== KPNA3 (Importin subunit alpha), Sus scrofa ==

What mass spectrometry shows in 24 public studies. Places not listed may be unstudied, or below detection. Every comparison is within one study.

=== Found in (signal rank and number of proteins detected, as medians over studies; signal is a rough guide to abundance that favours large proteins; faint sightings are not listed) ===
- pancreatic ductal organoids: rank 970 of 8300 (1 study)
- longissimus dorsi muscle: rank 1000 of 5100 (1 study)
- vocal fold: rank 740 of 1600 (1 study)
- skeletal muscle: rank 540 of 780 (1 study)
- cerebral cortex: rank 1300 of 4600 (1 study)
- skeletal muscle: rank 880 of 1900 (2 studies, 440 to 1300)
- peripheral blood mononuclear cells: rank 1200 of 2800 (1 study)
- caudate nucleus: rank 1600 of 5100 (1 study)
- cecum: rank 1400 of 3500 (1 study)
- small intestine submucosa: rank 850 of 1300 (1 study)
- left atrium: rank 1700 of 5200 (1 study)
- left ventricle: rank 1700 of 5000 (1 study)
- duodenum: rank 1400 of 3500 (1 study)
- stomach fundus: rank 1200 of 2400 (1 study)
- right ventricle: rank 1800 of 5000 (1 study)
- pituitary gland: rank 2100 of 6400 (1 study)
- right atrium: rank 1900 of 5200 (1 study)
- heart left ventricle: rank 1600 of 3500 (1 study)
- fermented sausage (Sus scrofa with Lactococcus lactis): rank 1300 of 1900 (1 study)
- lung: rank 1900 of 4200 (2 studies, 1100 to 2700)
- anterior pituitary cells: rank 2300 of 6400 (1 study)
- lung lower lobe: rank 1700 of 3200 (1 study)
- IPEC-J2 cells: rank 1400 of 2000 (1 study)
- granulosa cells: rank 1800 of 3100 (1 study)
- ileum: rank 1900 of 3300 (1 study)
- proximal colon: rank 1900 of 3500 (1 study)
- lung upper lobe: rank 1800 of 2900 (1 study)
- pancreas: rank 3000 of 6900 (1 study)
- kidney: rank 2300 of 3300 (1 study)
- endometrium: rank 2900 of 5100 (1 study)
- lung: rank 3100 of 4600 (1 study)
- liver: rank 3600 of 5600 (1 study)

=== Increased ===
- 6 months vs 0 months old, large-body Lijiang pigs [longissimus dorsi muscle of large-body Lijiang pigs]: 1.8-fold (n=3)
- 6 months vs 0 months old, small-body Lijiang pigs [longissimus dorsi muscle of small-body Lijiang pigs]: 1.6-fold (n=3)